**Acot8 (Acyl-coenzyme A thioesterase 8) in Mus musculus**

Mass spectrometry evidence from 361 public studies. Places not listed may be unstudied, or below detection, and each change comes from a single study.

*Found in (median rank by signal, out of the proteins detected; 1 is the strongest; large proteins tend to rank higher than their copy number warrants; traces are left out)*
* late 2-cell embryo | rank 380 of 5200 (2 studies, 320 to 430)
* late 1-cell embryo | rank 400 of 5200 (2 studies, 340 to 450)
* MII oocytes | rank 540 of 5200 (3 studies, 360 to 640)
* full-grown oocytes | rank 550 of 3200 (2 studies, 460 to 640)
* morula | rank 580 of 2400 (4 studies, 460 to 690)
* mini-oocytes | rank 930 of 6000 (1 study)
* 8-cell embryo | rank 540 of 1900 (4 studies, 460 to 710)
* 4-cell embryo | rank 510 of 1700 (4 studies, 400 to 610)
* germinal vesicle oocytes | rank 780 of 3800 (2 studies, 680 to 880)
* intestinal epithelial cells | rank 1100 of 7300 (1 study)
* small intestine epithelium | rank 870 of 4200 (2 studies, 710 to 1000)
* 1-cell embryo | rank 610 of 2000 (2 studies, 550 to 660)
* kidney tubules | rank 1100 of 6100 (2 studies, 1000 to 1100)
* oocytes and preimplantation embryos | rank 720 of 2600 (1 study)
* hepatocytes | rank 1200 of 6600 (3 studies, 1100 to 2000)
* 2-cell embryo | rank 640 of 1800 (2 studies, 640 to 650)
* colon epithelium (Mus musculus with Citrobacter rodentium) | rank 1300 of 6300 (1 study)
* oocytes | rank 760 of 2000 (6 studies, 670 to 910)
* colon epithelial cells | rank 1300 of 5800 (4 studies, 920 to 1500)
* metaphase II oocytes | rank 720 of 1600 (1 study)
* kidney | rank 1300 of 5100 (25 studies, middle half 1000 to 1700)
* blastocyst | rank 1400 of 4200 (3 studies, 980 to 2500)
* ileum | rank 1700 of 6100 (1 study)
* proximal colon | rank 1700 of 5900 (1 study)
* distal colon | rank 1900 of 6000 (1 study)
* kidney cortex | rank 1000 of 1700 (1 study)
* hippocampal neurons | rank 2200 of 8000 (1 study)
* cancer-associated fibroblasts | rank 1900 of 5500 (1 study)
* bone marrow inflammatory monocytes | rank 2100 of 6700 (1 study)
* liver-recruited macrophages | rank 1700 of 4600 (1 study)
* urine | rank 1200 of 2000 (1 study)
* MutuDC cells | rank 2100 of 6400 (1 study)
* iKras PDAC cells | rank 1900 of 5100 (1 study)
* splenic red pulp macrophages | rank 2100 of 6400 (1 study)
* KP-1 cells | rank 1600 of 3600 (1 study)
* colon absorptive progenitor cells | rank 1100 of 1600 (1 study)
* intestine | rank 2400 of 7600 (3 studies, 1900 to 3000)
* type II pneumocytes | rank 1100 of 1600 (1 study)
* lung neutrophils | rank 1800 of 4200 (1 study)
* liver | rank 2000 of 5200 (71 studies, middle half 1700 to 2700)
* bone marrow-derived dendritic cells | rank 1500 of 2900 (2 studies, 1300 to 1600)
* CLU177 cells | rank 1800 of 4100 (1 study)
* jejunum | rank 2000 of 5400 (3 studies, 1800 to 2200)
* KPK cells | rank 1700 of 3700 (1 study)
* small cell lung cancer cells | rank 2100 of 5700 (1 study)
* J774A.1 cells | rank 2200 of 5900 (1 study)
* C2C12 cells | rank 2500 of 7200 (1 study)
* skeletal muscle fibers | rank 1300 of 1800 (1 study)
* hypothalamus | rank 2500 of 6700 (2 studies, 440 to 4500)
* kidney medullary cells | rank 2000 of 4200 (1 study)
* intestinal organoids | rank 2200 of 5300 (2 studies, 2200 to 2300)
* astrocytes | rank 2500 of 6800 (2 studies)
* immortalized bone marrow-derived macrophages | rank 2300 of 5700 (2 studies, 1900 to 2700)
* pluripotent stem cells | rank 2600 of 7000 (1 study)
* cortical thymic epithelial cells | rank 1700 of 2900 (1 study)
* C2C12 myotubes | rank 2400 of 5300 (2 studies, 2000 to 2700)
* colon (Mus musculus with Citrobacter rodentium) | rank 2200 of 4700 (1 study)
* bone marrow-derived dendritic cells (Mus musculus with Murine coronavirus) | rank 1600 of 2600 (1 study)
* pancreatic islets | rank 3000 of 8400 (3 studies, 2000 to 3000)
* GT1-7 cells | rank 2000 of 3700 (1 study)
* cardiomyocytes | rank 2400 of 5500 (3 studies, 280 to 3400)
* gastric epithelial cells | rank 2200 of 4400 (1 study)
* spinal cord macrophages | rank 3000 of 8400 (1 study)
* MIN6 cells | rank 2500 of 5600 (2 studies, 2100 to 2900)
* kidney glomerulus | rank 3100 of 8800 (1 study)
* cecum | rank 2200 of 4200 (1 study)
* Hepa 1-6 cells | rank 2600 of 6100 (2 studies, 1500 to 3800)
* small intestine | rank 2800 of 6900 (1 study)
* ovary | rank 2900 of 6900 (2 studies, 2200 to 3600)
* tenocytes | rank 2700 of 6200 (1 study)
* bone marrow monocytes | rank 2200 of 4100 (1 study)
* ML-1 cells | rank 3000 of 7100 (1 study)
* heart left ventricle | rank 2500 of 5100 (1 study)
* bone marrow-derived macrophages | rank 2800 of 6300 (6 studies, 2400 to 3200)
* bone marrow neutrophils | rank 2300 of 4000 (3 studies, 2100 to 2400)
* cytotoxic T cells | rank 3000 of 6600 (5 studies, 2600 to 3200)
* embryonic stem cells | rank 2700 of 5600 (17 studies, middle half 2200 to 3100)
* muscle | rank 2200 of 3500 (1 study)
* Th2 cells | rank 3200 of 7200 (2 studies, 3000 to 3400)
* IMG microglial cells | rank 3300 of 7700 (2 studies, 3300 to 3400)
* colon | rank 2500 of 4400 (8 studies, middle half 2100 to 2900)
* glomerulus | rank 2700 of 5100 (4 studies, 2100 to 2900)
* gonadal white adipocytes | rank 3300 of 7600 (1 study)
* macrophages | rank 2800 of 5500 (2 studies, 2500 to 3200)
* natural killer cells | rank 2600 of 4600 (2 studies, 2100 to 3100)
* subcutaneous white adipose tissue | rank 3000 of 5900 (2 studies, 2200 to 3700)
* right ventricle | rank 2700 of 4900 (2 studies, 2400 to 3000)
* testis | rank 3500 of 7800 (4 studies, 2400 to 5000)
* brown adipose tissue | rank 3300 of 7000 (2 studies, 2700 to 4000)
* B cells | rank 3300 of 6800 (2 studies, 2800 to 3800)
* T cells | rank 3300 of 6800 (2 studies, 3000 to 3600)
* brain | rank 3300 of 6900 (7 studies, 2900 to 5000)
* BMA3.1A7 cells | rank 3000 of 5500 (1 study)
* mIMCD-3 cells | rank 2900 of 5100 (2 studies, 2600 to 3100)
* Neuro-2a cells | rank 3500 of 7200 (2 studies, 2100 to 4900)
* cultured microglia | rank 3400 of 7000 (1 study)
* CD4+ T cells | rank 3300 of 6600 (6 studies, 2200 to 4900)
* soleus muscle | rank 2900 of 5000 (2 studies, 2300 to 3500)
* RAW264.7 cells | rank 3000 of 5300 (3 studies, 1100 to 3400)
* glomeruli | rank 4100 of 9700 (1 study)
* osteoclasts | rank 2400 of 3500 (1 study)
* hepatoma cells | rank 3900 of 8600 (1 study)
* microglia | rank 3400 of 6700 (6 studies, 3000 to 5200)
* immortalized macrophages | rank 2900 of 4900 (1 study)
* gastruloids | rank 3000 of 5000 (1 study)
* activated B cells | rank 3700 of 7800 (2 studies, 3400 to 4000)
* lineage-negative bone marrow cells | rank 2600 of 4000 (1 study)
* BV-2 cells | rank 3300 of 6200 (3 studies, 2500 to 3600)
* heart | rank 2900 of 4900 (10 studies, middle half 2900 to 3200)
* stomach | rank 3700 of 7700 (3 studies, 2400 to 4500)
* peritoneal macrophages | rank 3500 of 6800 (1 study)
* large intestine | rank 3700 of 7300 (1 study)
* embryonic fibroblasts | rank 3500 of 6700 (11 studies, middle half 2800 to 4200)
* CD8+ T cells | rank 3500 of 6700 (11 studies, middle half 2600 to 4200)
* lung | rank 3700 of 7300 (8 studies, middle half 3300 to 4800)
* forearm bone | rank 3500 of 6400 (1 study)
* cortical neurons | rank 3300 of 5500 (3 studies, 2700 to 4700)
* preosteoclasts | rank 3300 of 5600 (1 study)
* bone marrow | rank 3900 of 7600 (2 studies, 3900 to 4000)
* Ba/F3 cells | rank 3300 of 5300 (2 studies, 2900 to 3700)
* pancreatic cancer organoids | rank 3300 of 5100 (1 study)
* bEnd.3 cells | rank 3400 of 5300 (2 studies, 3300 to 3500)
* MH22a cells | rank 3700 of 6300 (1 study)
* spleen | rank 4200 of 8100 (7 studies, 2300 to 5800)
* hematopoietic progenitor cells | rank 3800 of 6600 (1 study)
* leukemia stem cells | rank 3600 of 6100 (2 studies, 2200 to 5000)
* paw skin | rank 3900 of 6900 (2 studies, 3800 to 4000)
* thoracic aorta | rank 4100 of 7900 (1 study)
* Paneth cells | rank 3100 of 4600 (1 study)
* epididymal white adipose tissue | rank 3800 of 6700 (2 studies, 2700 to 4900)
* N9 microglia | rank 3700 of 6300 (1 study)
* LM3 cells | rank 3600 of 5800 (1 study)
* gonadal adipose tissue | rank 3800 of 6400 (1 study)
* left ventricle | rank 3300 of 4900 (3 studies, 2600 to 3400)
* retina | rank 4200 of 7500 (2 studies, 3600 to 4800)
* activated CD4+ T cells | rank 3400 of 4800 (1 study)
* hippocampus | rank 4200 of 7300 (3 studies, 4200 to 4500)
* blood progenitor cells | rank 4500 of 8300 (1 study)
* dorsal root ganglion | rank 4600 of 8800 (2 studies, 4500 to 4800)
* neuroblastoma tumor | rank 4500 of 8200 (2 studies, 4000 to 5000)
* thymus | rank 4400 of 7800 (3 studies, 2300 to 4800)
* lung adenocarcinoma cells | rank 3700 of 5500 (1 study)
* cortical astrocytes | rank 4000 of 6500 (1 study)
* CGR8 cells | rank 3900 of 6000 (1 study)
* round spermatids | rank 3900 of 6100 (2 studies, 3100 to 4700)
* brain endothelial cells | rank 4300 of 7200 (1 study)
* cerebellum | rank 4100 of 6600 (3 studies, 3800 to 4300)
* liver sinusoidal endothelial cells | rank 4100 of 6500 (1 study)
* visceral adipose tissue | rank 4800 of 8700 (1 study)
* NSC-34 cells | rank 4100 of 6300 (1 study)
* prefrontal cortex | rank 4100 of 6200 (1 study)
* skeletal muscle | rank 4600 of 7500 (2 studies, 4300 to 4900)
* blood myeloid cells | rank 4100 of 6000 (1 study)
* posterior presomitic mesoderm | rank 4600 of 7400 (1 study)
* somites | rank 4700 of 7500 (1 study)
* fibroblasts | rank 4300 of 6400 (2 studies, 3100 to 5500)
* spermatocytes | rank 4500 of 7000 (1 study)
* striatum | rank 4800 of 7700 (2 studies, 4400 to 5200)
* spermatogonia | rank 4700 of 7300 (1 study)
* adipose tissue | rank 4500 of 6500 (1 study)
* subcutaneous adipose tissue | rank 5200 of 8700 (1 study)
* spinal cord | rank 4600 of 6900 (1 study)
* thalamus | rank 5300 of 8800 (1 study)
* cerebral cortex | rank 5200 of 8600 (1 study)
* B16-F10 cells | rank 4900 of 7400 (1 study)
* anterior presomitic mesoderm | rank 5000 of 7500 (1 study)
* primary neurons | rank 5500 of 9200 (1 study)

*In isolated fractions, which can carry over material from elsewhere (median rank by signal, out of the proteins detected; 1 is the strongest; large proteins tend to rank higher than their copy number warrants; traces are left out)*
* liver, mitochondria | rank 610 of 2300 (2 studies, 560 to 650)
* mesothelial cells, membranes | rank 1100 of 6000 (1 study)
* kidney, nuclear extract | rank 1200 of 7200 (1 study)
* bone marrow, membranes | rank 1700 of 8500 (1 study)
* liver, cytoplasm | rank 1900 of 6600 (1 study)

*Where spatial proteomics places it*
* peroxisome | kidney, liver, E14TG2a cells

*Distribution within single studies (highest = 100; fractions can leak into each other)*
* right ventricle 100, left ventricle 63, right atrium 34, left atrium 32
* kidney 100, thymus 40, spleen 39
* 4-cell embryo 100, morula 98, late 2-cell embryo 89, 8-cell embryo 88, down to blastocyst 45
* kidney 100, liver 65, brain 37
* kidney 100, heart 65, large intestine 57, subcutaneous white adipose tissue 53, down to lung 24
* fractions of 4T1 cells: 2800 g pellet 100, motile vesicles 68, blebbisomes 52, large extracellular vesicles 27, down to small extracellular vesicles 5

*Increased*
* anti-CD40 + IL-4 (40 h) vs naive [B cells purified from lymph nodes of adult C57BL/6 mice]: 1.8x (n=3)
* anti-IgM + anti-CD40 + IL-4 (40 h) vs naive [B cells purified from lymph nodes of adult C57BL/6 mice]: 1.5x (n=3)
* mTOR inhibitor (5 days) vs normal E4.5 [single pre-implantation mouse embryos]: 2x (n=4)
* CPT1 inhibitor vs none, both under mTOR inhibitor for 5 days [single pre-implantation mouse embryos]: 1.8x (n=4)
* CRM12 C. rodentium-attached cells (6 dpi) vs uninfected [EpCAM+ colonic epithelial cells sorted from distal colon of C57BL/6 mice]: 1.5x (n=3)
* Ctu1 knockout vs control, both with 50 nM rapamycin [mouse EPP2 pancreatic cancer cells with doxycycline-induced Cas9]: 1.6x (n=5)
* 50 nM rapamycin (40 h) vs DMSO in Ctu1 knockout cells [mouse EPP2 pancreatic cancer cells with doxycycline-induced Cas9]: 1.6x (n=5)
* heterozygous Chchd10 mutant knock-in vs wild type [heart tissue of mice]: 1.5x (n=4)
* day 4 neutrophils vs day 0 progenitors, control cells [neutrophils differentiated from mouse Hoxb8 cells for 4 days vs mouse Hoxb8 cell-derived progenitors, before differentiation]: 1.8x (n=3)
* differentiated enterocyte-like state (Wnt inhibition with IWP-2) vs crypt-like state (Wnt stimulation with CHIR99021) [mini-gut organoids grown from mouse Lgr5+ intestinal stem cells in Matrigel]: 2.1x (n=3)
* differentiated (Wnt inhibition, IWP-2) vs crypt-like (Wnt stimulation, CHIR99021) [mini-gut organoids grown in Matrigel from mouse Lgr5+ intestinal stem cells]: 2.2x (n=3)
* AEP knockout vs wild type [kidney lysosomal fractions of mice]: 2.9x (n=3)
* 4 weeks vs 1 week of age [kidney of C57BL/6J mice]: 2.3x (n=10)
* hepatocyte-specific HyD-LIR-Venus expression (Alb-Cre) vs HyD-LIR flox/flox control without Cre [livers of 5-week-old HyD-LIR flox/flox mice]: 2x
* lanifibranor (30 mg/kg, 21 days) vs vehicle [liver of female Lal-/- (lysosomal acid lipase-deficient) mice]: 2.2x (n=4)
* hepatocyte-specific Atg7 knockout vs control [cytoplasmic fraction of livers from 3-month-old C57BL/6 mice]: 2.6x
* hepatocyte Atg7 knockout with p62 S351A vs control [cytoplasmic fraction of livers from 3-month-old C57BL/6 mice]: 2.4x
* hepatocyte Atg7 knockout with p62 T352A vs control [cytoplasmic fraction of livers from 3-month-old C57BL/6 mice]: 2.6x
* high-fat diet vs normal chow diet [liver of mice]: 1.5x (n=8)
* postnatal day 5 vs day 2 [oocytes isolated from mouse ovaries]: 4.8x (n=6)
* cerulein-induced acute pancreatitis vs sham [pancreas of mice]: 1.6x (n=6)
* glutamatergic neuron-specific Fbxo7 knockout vs wild type [synaptic membrane fraction from striatum of mice]: 2.1x (n=3)
* cold (5 °C) vs thermoneutral (30 °C), 3 weeks [subcutaneous white adipose tissue of male C57BL/6J mice]: 1.7x (n=5)

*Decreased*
* blastocyst vs full-grown oocyte [blastocysts from C57BL/6J female x PWK/PhJ male mice, cultured in vitro from 8-cell embryos vs full-grown oocytes of C57BL/6J female mice]: 7.6x (n=2)
* Usp30 knockout vs wild type, both restimulated with anti-CD3 for 4.5 h plus cycloheximide [in vitro activated cytotoxic T lymphocytes from mouse, maintained in IL-2]: 1.6x (n=4)
* XO vs XX wild type [female 1.8 XX mouse embryonic stem cells]: 1.5x (n=6)
* transfected Kdo2-lipid A (1 ng/mL, 24 h) vs untreated [immortalized bone-marrow-derived macrophages from mice]: 5.3x (n=3)
* LPS (24 h) vs untreated [immortalized mouse macrophages (wild type)]: 2.3x (n=3)
* unilateral ureteral obstruction vs sham operation [kidney of adult mice]: 9.4x (n=5)
* liver-specific Uox knockout vs control [kidney of mice with hepatocyte-specific Uox deletion and control mice]: 1.6x (n=6)
* SEKI melanoma xenograft cachexia vs tumour-free controls, females [liver of BALB/c nude mice]: 1.3x (n=2)
* C26 tumour-bearing cachexia vs PBS control, both vehicle-treated [liver of adult male CD2F1 mice]: 1.5x (n=4)
* IgE and IL-4 vs untreated [cultured primary mouse mast cells]: 2.2x (n=4)
* 4F mini-oocytes (day 21) vs in vivo fully grown oocytes [oocyte-like cells (mini-oocytes) induced in culture from mouse embryonic stem cells vs fully grown oocytes collected from ovaries of mice]: 2.5x (n=3)
* 8F mini-oocytes (day 21) vs in vivo fully grown oocytes [oocyte-like cells (mini-oocytes) induced in culture from mouse embryonic stem cells vs fully grown oocytes collected from ovaries of mice]: 2.7x (n=3)

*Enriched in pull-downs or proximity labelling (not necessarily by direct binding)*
* FLAG-Egr1-uORF pull-down vs NIF control pull-down, without cLTP [anti-FLAG pull-downs from cultured mouse primary neurons]: 3.5x (n=3)
* FLAG-Egr1-uORF pull-down vs NIF control pull-down, with 1 h cLTP [anti-FLAG pull-downs from cultured mouse primary neurons]: 6.2x (n=3)
* SSBP1 antibody vs PABPC1 antibody [antibody-guided proximity-labeling pull-downs from mouse RAW264.7 macrophage cells]: 4.9x (n=3)

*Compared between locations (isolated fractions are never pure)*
* MoVes vs small EVs [extracellular vesicles from mouse 4T1 breast cancer cells]: 14x higher (n=3)
* MoVes vs large EVs [extracellular vesicles from mouse 4T1 breast cancer cells]: 2.2x higher (n=3)
* kidney vs brain [Mus musculus]: 2.7x higher (n=2)
* kidney vs liver, ZT4 [Mus musculus nuclear extract]: 3.7x higher (n=3)
* kidney vs liver, ZT7 [Mus musculus nuclear extract]: 2.4x higher (n=3)
* kidney vs liver, ZT10 [Mus musculus nuclear extract]: 4.7x higher (n=3)
* Lgr5-high cells vs Lgr5-low cells [Mus musculus]: 1.6x lower (n=12)
* lobule layer 8 vs lobule layer 1 [hepatocytes sorted by CD73 and E-cadherin from mouse liver]: 2.9x lower (n=5)
* liver vs brain [Mus musculus]: 1.7x higher (n=2)
* lung vs liver, ZT7 [Mus musculus nuclear extract]: 2.4x lower (n=3)
* right atrium vs right ventricle [heart tissue of mice]: 2.7x lower (n=3)
* epithelial cell-enriched fraction vs whole jejunum tissue [Mus musculus]: 1.8x higher (n=9)
* exosomes vs parental cell lysate [Mus musculus T-cell blasts]: 6.2x higher (n=3)